Proteome of baker's yeast W303 growing in rich glucose medium, before heat shock (1 to 262 of 3670)

Saccharomyces cerevisiae W303 cells were grown in YPD to early or mid-log phase, lysed in hot SDS and digested with LysC, then analysed by single-shot LC-MS/MS without fractionation. Each lysate was mixed with a heavy-lysine SILAC yeast standard used as a common reference. These values come from the unlabelled (light) cells at the start of a heat-shock time course, before any temperature shift.

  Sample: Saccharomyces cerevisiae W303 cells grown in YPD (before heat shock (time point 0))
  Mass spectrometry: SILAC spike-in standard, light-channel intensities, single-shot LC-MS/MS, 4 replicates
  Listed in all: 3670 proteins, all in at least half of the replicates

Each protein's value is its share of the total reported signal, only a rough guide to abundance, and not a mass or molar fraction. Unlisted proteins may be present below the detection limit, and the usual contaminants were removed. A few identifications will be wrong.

rank,gene,protein name,abundance (%)
1,CDC19,Pyruvate kinase 1,3.6
2,PGK1,Phosphoglycerate kinase,3.6
3,ENO2,Enolase 2,2.9
4,RPL21A,Large ribosomal subunit protein eL21A,2.7
5,TEF1,Elongation factor 1-alpha,2.6
6,TDH3,Glyceraldehyde-3-phosphate dehydrogenase 3,2.6
7,ADH1,Alcohol dehydrogenase 1,2.2
8,SSA2,Heat shock protein SSA2,2.2
9,GPM1,Phosphoglycerate mutase 1,2
10,RPS7A,Small ribosomal subunit protein eS7A,1.7
11,PDC1,Pyruvate decarboxylase isozyme 1,1.6
12,YBR048W,"RPS11B SGDID:S000000252, Chr II from 332831-332875,333387-333812, Verified ORF, Protein component of the small (40S) ribosomal subunit",1.6
13,RPS12,Small ribosomal subunit protein eS12,1.5
14,RPL7A,Large ribosomal subunit protein uL30A,1.5
15,RPL3,Large ribosomal subunit protein uL3,1.3
16,FBA1,Fructose-bisphosphate aldolase,1.3
17,YDL136W,,1.3
18,RPL8B,Large ribosomal subunit protein eL8B,1.2
19,ALD6,"Magnesium-activated aldehyde dehydrogenase, cytosolic",1.2
20,POR1,Non-selective voltage-gated ion channel 1,1.1
21,RPL28,Large ribosomal subunit protein uL15,1.1
22,HSC82,ATP-dependent molecular chaperone HSC82,1.1
23,RPS20,Small ribosomal subunit protein uS10,1.1
24,SAH1,Adenosylhomocysteinase,1
25,SSB1/SSB2,Ribosome-associated molecular chaperone SSB1,0.97
26,YHB1,Flavohemoprotein,0.97
27,RPL24B,Large ribosomal subunit protein eL24B,0.96
28,RPL26B,Large ribosomal subunit protein uL24B,0.96
29,RPL16B,Large ribosomal subunit protein uL13B,0.95
30,EFT1,Elongation factor 2,0.86
31,TAL1,Transaldolase,0.85
32,YEF3,Elongation factor 3A,0.8
33,RPS1B,Small ribosomal subunit protein eS1B,0.79
34,YHR203C,"RPS4B SGDID:S000001246, Chr VIII from 505247-504476,505530-505517, reverse complement, Verified ORF, Protein component of the small (40S) ribosomal subunit",0.78
35,GPP1,Glycerol-1-phosphate phosphohydrolase 1,0.73
36,SSE1,Heat shock protein homolog SSE1,0.69
37,TEF4,Elongation factor 1-gamma 2,0.69
38,RPL4B,Large ribosomal subunit protein uL4B,0.68
39,RPL24A,Large ribosomal subunit protein eL24A,0.67
40,PMA1/PMA2,Plasma membrane ATPase 1,0.63
41,ASC1,Small ribosomal subunit protein RACK1,0.63
42,RPL11B/RPL11A,Large ribosomal subunit protein uL5B,0.62
43,TY1B-PR2/TY1B-ML1/TY1B-DR5,Transposon Ty1-PR2 Gag-Pol polyprotein,0.62
44,YBR181C,"RPS6B SGDID:S000000385, Chr II from 592416-591712,592774-592769, reverse complement, Verified ORF, Protein component of the small (40S) ribosomal subunit",0.57
45,RPS19B/RPS19A,Small ribosomal subunit protein eS19B,0.56
46,RPL6A,Large ribosomal subunit protein eL6A,0.54
47,RPL32,Large ribosomal subunit protein eL32,0.53
48,RPS9A,Small ribosomal subunit protein uS4A,0.5
49,YHR141C,,0.49
50,RPL9B,Large ribosomal subunit protein uL6B,0.48
51,RPS14A/RPS14B,Small ribosomal subunit protein uS11A,0.47
52,UTP9,U3 small nucleolar RNA-associated protein 9,0.46
53,RPL13B,Large ribosomal subunit protein eL13B,0.46
54,CPR1,Peptidyl-prolyl cis-trans isomerase,0.43
55,GVP36,Protein GVP36,0.42
56,RPL30,Large ribosomal subunit protein eL30,0.42
57,RPL36B,Large ribosomal subunit protein eL36B,0.41
58,RPL5,Large ribosomal subunit protein uL18,0.4
59,PGI1,Glucose-6-phosphate isomerase,0.4
60,RPP0,Large ribosomal subunit protein uL10,0.37
61,RPS5,Small ribosomal subunit protein uS7,0.35
62,RPL25,Large ribosomal subunit protein uL23,0.35
63,HYP2,Eukaryotic translation initiation factor 5A-1,0.34
64,EFB1,Elongation factor 1-beta,0.32
65,DCS2,Inactive diphosphatase DCS2,0.31
66,MSA2,Putative transcriptional activator MSA2,0.3
67,RPS2,Small ribosomal subunit protein uS5,0.3
68,RPL14B/RPL14A,Large ribosomal subunit protein eL14B,0.29
69,PET9,"ADP,ATP carrier protein 2",0.27
70,ICL1,Isocitrate lyase,0.25
71,MET17,Homocysteine/cysteine synthase,0.25
72,RPL15A,Large ribosomal subunit protein eL15A,0.25
73,ACT1,Actin,0.23
74,SAM1,S-adenosylmethionine synthase 1,0.23
75,PHO11/PHO12,Acid phosphatase PHO11,0.23
76,HXK2,Hexokinase-2,0.22
77,VMA1,V-type proton ATPase catalytic subunit A,0.22
78,ILV5,"Ketol-acid reductoisomerase, mitochondrial",0.22
79,ZEO1,Protein ZEO1,0.22
80,RFA2,Replication factor A protein 2,0.21
81,SES1,"Serine--tRNA ligase, cytoplasmic",0.21
82,TKL1,Transketolase 1,0.2
83,YMR178W,Uncharacterized protein YMR178W,0.2
84,CYS4,Cystathionine beta-synthase,0.2
85,HOM2,Aspartate-semialdehyde dehydrogenase,0.2
86,PAB1,"Polyadenylate-binding protein, cytoplasmic and nuclear",0.18
87,OLA1,Obg-like ATPase 1,0.18
88,THR4,Threonine synthase,0.18
89,GRS1,"Glycine--tRNA ligase 1, mitochondrial",0.17
90,FAS1,Fatty acid synthase subunit beta,0.17
91,TYS1,"Tyrosine--tRNA ligase, cytoplasmic",0.15
92,FAS2,Fatty acid synthase subunit alpha,0.15
93,RPS21A/RPS21B,Small ribosomal subunit protein eS21A,0.15
94,VMA2,V-type proton ATPase subunit B,0.15
95,RPS7B,Small ribosomal subunit protein eS7B,0.14
96,ATP5,"ATP synthase subunit 5, mitochondrial",0.14
97,MET6,5-methyltetrahydropteroyltriglutamate--homocysteine methyltransferase,0.14
98,HSP10,"10 kDa heat shock protein, mitochondrial",0.14
99,URA2,Multifunctional protein URA2,0.14
100,ACC1,Acetyl-CoA carboxylase,0.13
101,TRX2,Thioredoxin-2,0.13
102,RPL16A,Large ribosomal subunit protein uL13A,0.13
103,KAR2,Endoplasmic reticulum chaperone BiP,0.12
104,YDR450W,"RPS18A SGDID:S000002858, Chr IV from 1359923-1359969,1360405-1360798, Verified ORF, Protein component of the small (40S) ribosomal subunit",0.12
105,YSA1,ADP-ribose pyrophosphatase,0.12
106,RPS31,Ubiquitin-ribosomal protein eS31 fusion protein,0.11
107,RPN2,26S proteasome regulatory subunit RPN2,0.11
108,RPL38,Large ribosomal subunit protein eL38,0.11
109,KRE2,Glycolipid 2-alpha-mannosyltransferase,0.1
110,SSC1,"Import motor subunit, mitochondrial",0.1
111,RNR4,Ribonucleoside-diphosphate reductase small chain 2,0.1
112,KTR4,Probable mannosyltransferase KTR4,0.092
113,RPG1,Eukaryotic translation initiation factor 3 subunit A,0.091
114,HSP60,"Heat shock protein 60, mitochondrial",0.089
115,SCP160,Protein SCP160,0.088
116,RBG2,Ribosome-interacting GTPase 2,0.088
117,BFR1,Nuclear segregation protein BFR1,0.088
118,YGL135W,Ribosomal protein,0.087
119,VPS1,Vacuolar protein sorting-associated protein 1,0.087
120,REH1,Cytoplasmic 60S subunit biogenesis factor REH1,0.086
121,YDL083C,"RPS16B SGDID:S000002241, Chr IV from 307333-306926,307789-307766, reverse complement, Verified ORF, Protein component of the small (40S) ribosomal subunit",0.086
122,MVD1,Diphosphomevalonate decarboxylase,0.086
123,VAS1,"Valine--tRNA ligase, mitochondrial",0.085
124,CPA2,Carbamoyl phosphate synthase arginine-specific large chain,0.084
125,NDE1,"External NADH-ubiquinone oxidoreductase 1, mitochondrial",0.084
126,GND1,"6-phosphogluconate dehydrogenase, decarboxylating 1",0.084
127,RPL17B/RPL17A,Large ribosomal subunit protein uL22B,0.083
128,CYB5,Cytochrome b5,0.083
129,PRI1,DNA primase small subunit,0.082
130,ACO1,"Aconitate hydratase, mitochondrial",0.078
131,FRS2,Phenylalanine--tRNA ligase alpha subunit,0.078
132,KAP123,Importin subunit beta-4,0.078
133,ATG42,Vacuolar serine-type carboxypeptidase ATG42,0.078
134,LEU1,3-isopropylmalate dehydratase,0.076
135,HOM6,Homoserine dehydrogenase,0.075
136,RPS17B/RPS17A,Small ribosomal subunit protein eS17B,0.074
137,ALA1,"Alanine--tRNA ligase, mitochondrial",0.072
138,YBL027W,,0.072
139,YHR020W,Putative proline--tRNA ligase YHR020W,0.072
140,SSZ1,Ribosome-associated complex subunit SSZ1,0.072
141,GDH1,NADP-specific glutamate dehydrogenase 1,0.071
142,VMA4,V-type proton ATPase subunit E,0.071
143,ERG20,Farnesyl pyrophosphate synthase,0.07
144,YER074W,"RPS24A SGDID:S000000876, Chr V from 306323-306325,306792-307196, Verified ORF, Protein component of the small (40S) ribosomal subunit",0.07
145,PSA1,Mannose-1-phosphate guanyltransferase,0.07
146,CDC60,"Leucine--tRNA ligase, cytoplasmic",0.069
147,ILV3,"Dihydroxy-acid dehydratase, mitochondrial",0.069
148,RNR2,Ribonucleoside-diphosphate reductase small chain 1,0.068
149,YJL055W,LOG family protein YJL055W,0.068
150,SEC31,Protein transport protein SEC31,0.068
151,HAS1,ATP-dependent RNA helicase HAS1,0.068
152,GUS1,"Glutamate--tRNA ligase, cytoplasmic",0.067
153,GSP2,GTP-binding nuclear protein GSP2/CNR2,0.066
154,YDJ1,Mitochondrial protein import protein MAS5,0.066
155,RTN1,Reticulon-like protein 1,0.065
156,TIF1,ATP-dependent RNA helicase eIF4A,0.065
157,ZUO1,Zuotin,0.064
158,LPD1,"Dihydrolipoyl dehydrogenase, mitochondrial",0.063
159,HSP104,Heat shock protein 104,0.062
160,KRS1,"Lysine--tRNA ligase, cytoplasmic",0.062
161,PFK2,ATP-dependent 6-phosphofructokinase subunit beta,0.062
162,IPP1,Inorganic pyrophosphatase,0.061
163,PDI1,Protein disulfide-isomerase,0.058
164,POL30,Proliferating cell nuclear antigen,0.058
165,YFR031C-A,RPL2A-like protein,0.058
166,HSP82,ATP-dependent molecular chaperone HSP82,0.058
167,IMD3,Inosine-5'-monophosphate dehydrogenase 3,0.057
168,CBF1,Centromere-binding protein 1,0.057
169,RPN12,26S proteasome regulatory subunit RPN12,0.057
170,CLU1,Clustered mitochondria protein 1,0.057
171,STM1,Suppressor protein STM1,0.057
172,EGD2,Nascent polypeptide-associated complex subunit alpha,0.057
173,DED81,"Asparagine--tRNA ligase, cytoplasmic",0.056
174,UBA1,Ubiquitin-activating enzyme E1 1,0.056
175,ILS1,"Isoleucine--tRNA ligase, cytoplasmic",0.056
176,DPS1,"Aspartate--tRNA ligase, cytoplasmic",0.056
177,ENO1,Enolase 1,0.055
178,SEC7,ADP-ribosylation factor guanine nucleotide-exchange factor SEC7,0.055
179,ARO1,Pentafunctional AROM polypeptide,0.053
180,YDR418W,"RPL12B SGDID:S000002826, Chr IV from 1301616-1302113, Verified ORF, Protein component of the large (60S) ribosomal subunit, nearly identical to Rpl12Ap",0.053
181,HSP78,"Heat shock protein 78, mitochondrial",0.052
182,GUA1,GMP synthase [glutamine-hydrolyzing],0.051
183,ERG6,Sterol 24-C-methyltransferase ERG6,0.051
184,CIR1,Probable electron transfer flavoprotein subunit beta,0.051
185,ERG11,Lanosterol 14-alpha demethylase CYP51,0.051
186,NOP56,Nucleolar protein 56,0.051
187,YGR118W,,0.05
188,MIS1,"C-1-tetrahydrofolate synthase, mitochondrial",0.05
189,CDC48,Cell division control protein 48,0.05
190,RPL33A,Large ribosomal subunit protein eL33A,0.05
191,HIS4,Histidine biosynthesis trifunctional protein,0.05
192,RPA190,DNA-directed RNA polymerase I subunit RPA190,0.049
193,PFK1,ATP-dependent 6-phosphofructokinase subunit alpha,0.049
194,TMA20,Translation machinery-associated protein 20,0.049
195,THS1,"Threonine--tRNA ligase, cytoplasmic",0.049
196,ILV2,"Acetolactate synthase catalytic subunit, mitochondrial",0.048
197,CDC3,Cell division control protein 3,0.048
198,NOP1,rRNA 2'-O-methyltransferase fibrillarin,0.048
199,IDP1,"Isocitrate dehydrogenase [NADP], mitochondrial",0.047
200,AHP1,Peroxiredoxin AHP1,0.047
201,ARB1,ABC transporter ATP-binding protein ARB1,0.047
202,RPL27A/RPL27B,Large ribosomal subunit protein eL27A,0.047
203,ALD5,"Aldehyde dehydrogenase 5, mitochondrial",0.046
204,TRX1,Thioredoxin-1,0.046
205,RPS22A/RPS22B,Small ribosomal subunit protein uS8A,0.046
206,CCT7,T-complex protein 1 subunit eta,0.045
207,NOG1,Nucleolar GTP-binding protein 1,0.045
208,ERG13,Hydroxymethylglutaryl-CoA synthase,0.045
209,ADE6,Phosphoribosylformylglycinamidine synthase,0.045
210,SER3,D-3-phosphoglycerate dehydrogenase 1,0.045
211,XRN1,5'-3' exoribonuclease 1,0.044
212,SUP45,Eukaryotic peptide chain release factor subunit 1,0.044
213,ARG4,Argininosuccinate lyase,0.043
214,FAA1,Long-chain-fatty-acid--CoA ligase 1,0.043
215,ATG33,Autophagy-related protein 33,0.043
216,YNL247W,Cysteine--tRNA ligase,0.042
217,CYS3,Cystathionine gamma-lyase,0.042
218,ADE3,"C-1-tetrahydrofolate synthase, cytoplasmic",0.042
219,ASN1,Asparagine synthetase [glutamine-hydrolyzing] 1,0.042
220,BMH2,Protein BMH2,0.042
221,RPS15,Small ribosomal subunit protein uS19,0.042
222,SIS1,Protein SIS1,0.041
223,PHO88,SRP-independent targeting protein 3,0.041
224,MES1,"Methionine--tRNA ligase, cytoplasmic",0.041
225,GCD11,Eukaryotic translation initiation factor 2 subunit gamma,0.041
226,TRP5,Tryptophan synthase,0.04
227,NOC2,Nucleolar complex protein 2,0.04
228,RPL31B,Large ribosomal subunit protein eL31B,0.04
229,KES1,Oxysterol-binding protein homolog 4,0.04
230,ADK1,Adenylate kinase,0.04
231,STI1,Heat shock protein STI1,0.039
232,COR1,"Cytochrome b-c1 complex subunit 1, mitochondrial",0.039
233,ALD4,"Potassium-activated aldehyde dehydrogenase, mitochondrial",0.039
234,UGP1,UTP--glucose-1-phosphate uridylyltransferase,0.039
235,TMA19,Translationally-controlled tumor protein homolog,0.039
236,RRP5,rRNA biogenesis protein RRP5,0.039
237,NOP58,Nucleolar protein 58,0.039
238,TPI1,Triosephosphate isomerase,0.038
239,MLS1,Malate synthase 1,0.038
240,SSA1,Heat shock protein SSA1,0.038
241,TIF5,Eukaryotic translation initiation factor 5,0.037
242,YDR341C,"Arginine--tRNA ligase, cytoplasmic",0.037
243,HXK1,Hexokinase-1,0.037
244,ARO8,Aromatic/aminoadipate aminotransferase 1,0.037
245,AAT2,"Aspartate aminotransferase, cytoplasmic",0.037
246,DUG1,Cys-Gly metallodipeptidase DUG1,0.037
247,CHC1,Clathrin heavy chain,0.037
248,MET5,Sulfite reductase [NADPH] subunit beta,0.036
249,ARC1,tRNA-aminoacylation cofactor ARC1,0.036
250,SGT2,Small glutamine-rich tetratricopeptide repeat-containing protein 2,0.036
251,ARO2,Chorismate synthase ARO2,0.036
252,NIP1,Eukaryotic translation initiation factor 3 subunit C,0.035
253,KGD1,"2-oxoglutarate dehydrogenase, mitochondrial",0.035
254,GLN4,Glutamine--tRNA ligase,0.035
255,HIS7,Imidazole glycerol phosphate synthase hisHF,0.034
256,AIM17,Probable oxidoreductase AIM17,0.034
257,SUP35,Eukaryotic peptide chain release factor GTP-binding subunit,0.034
258,TOM70,Mitochondrial import receptor subunit TOM70,0.034
259,RPN1,26S proteasome regulatory subunit RPN1,0.034
260,SCL1,Proteasome subunit alpha type-1,0.034
261,ATP2,"ATP synthase subunit beta, mitochondrial",0.034
262,YRA1,RNA annealing protein YRA1,0.034

Glycolytic and fermentative enzymes lead the list, including pyruvate kinase, phosphoglycerate kinase, enolase, glyceraldehyde-3-phosphate dehydrogenase, alcohol dehydrogenase 1 and pyruvate decarboxylase, as expected for yeast fermenting glucose. Ribosomal proteins, elongation factors and the cytosolic Hsp70 and Hsp90 chaperones make up much of the rest of the top, consistent with fast growth. The Ty1 retrotransposon Gag-Pol polyprotein also ranks among the abundant proteins. Values are each protein's share of the total intensity, not absolute amounts.